## Staphylococcus aureus prsA – Foldase protein PrsA

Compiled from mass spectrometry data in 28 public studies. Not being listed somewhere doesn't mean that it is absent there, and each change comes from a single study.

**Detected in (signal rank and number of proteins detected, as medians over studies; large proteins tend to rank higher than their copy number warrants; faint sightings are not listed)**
cultured cells; #140 of 1300 (22 studies, middle half 130 to 260)

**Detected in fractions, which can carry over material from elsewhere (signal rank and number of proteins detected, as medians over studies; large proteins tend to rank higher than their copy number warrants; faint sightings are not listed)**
cultured cells, cell surface; #31 of 540 (2 studies, 13 to 49)
cultured cells, culture medium; #52 of 590 (3 studies, 46 to 89)
cultured cells, cytoplasm; #83 of 730 (1 study)

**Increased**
culture supernatant of Staphylococcus aureus NCTC 8325 cells | sorafenib (1.5 µM) vs DMSO | 3.4x (n=4)
Staphylococcus aureus strain BPH2819 cultured cells | pooled human serum (2 h) vs RPMI 1640 medium (2 h) | 4.2x (n=6)
Staphylococcus aureus Newman cells recovered from titanium discs after 24 h | nanopillar surface NW-850-5 vs smooth titanium control surface | 2.1x (n=3)
S. aureus Newman cultured in TSB | crizotinib (0.5x MIC, 2 h) vs untreated | 1.7x (n=3)
ciprofloxacin-sensitive Staphylococcus aureus (strain NCTC 8325 background) | A549 cell infection environment vs TSB medium | 1.6x (n=3)
ciprofloxacin-resistant Staphylococcus aureus (strain NCTC 8325 background) vs ciprofloxacin-sensitive Staphylococcus aureus (strain NCTC 8325 background) | ciprofloxacin-resistant vs ciprofloxacin-sensitive strain, both in TSB medium | 1.7x (n=3)
Staphylococcus aureus USA300 JE2 strains grown in Mueller-Hinton broth | monensin-resistant mutant 2 vs susceptible parent strain | 2.4x (n=2)
Staphylococcus aureus USA300 JE2 strains grown in Mueller-Hinton broth | monensin-resistant mutant 4 vs susceptible parent strain | 2.2x (n=2)
cultures of vancomycin-intermediate Staphylococcus aureus strain JKD6008 grown in Mueller-Hinton medium | vancomycin (8 µg/mL, 30 min) vs untreated | 2.7x (n=3)
Staphylococcus aureus NCTC 8325 cultures in exponential growth phase | 3.13 µM I16 vs DMSO, exponential phase | 3.9x (n=3)
Staphylococcus aureus NCTC 8325 cultures in stationary growth phase | 3.13 µM I16 vs DMSO, stationary phase | 2.2x (n=3)
Staphylococcus aureus USA300 LAC wild-type cells grown in TSB | 500 µM 2,2-dipyridyl (6 h) vs untreated | 1.8x (n=3)
Staphylococcus aureus USA300 Lac (JE2) cells | 6 µM L15 (5 h) vs DMSO | 2.8x (n=4)
secreted proteins from Staphylococcus aureus USA300 LAC cultures grown in TSB | 6 h vs 3 h of growth | 2x (n=4)
secreted proteins from Staphylococcus aureus USA300 LAC cultures grown in TSB | 16 h vs 3 h of growth | 2.6x (n=4)
Staphylococcus aureus USA300 JE2 cultures in BHI broth | cefazolin (16 µg/mL) vs untreated | 2.2x (n=3)

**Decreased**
Staphylococcus aureus JE2 (MRSA) cultures grown on agar | growth on bovine serum vs growth on BHI | 2.5x (n=5)
Staphylococcus aureus JE2 (MRSA) cultures grown on agar | growth in milk vs growth on BHI | 4.8x (n=5)
Staphylococcus aureus JE2 (MRSA) cultures grown on agar | growth in milk vs growth on bovine serum | 1.6x (n=5)
Staphylococcus aureus NCTC 8325 bacteria adhered to 3D-printed Ti-6Al-4V ELI surfaces for 8 h | TiO2 nanotube surface vs plain 3D-printed titanium surface | 1.7x (n=3)

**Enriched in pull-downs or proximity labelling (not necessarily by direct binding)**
activity-based probe pull-downs from Staphylococcus aureus cells | ABP2 probe (5 uM) vs DMSO | 2.2x (n=3)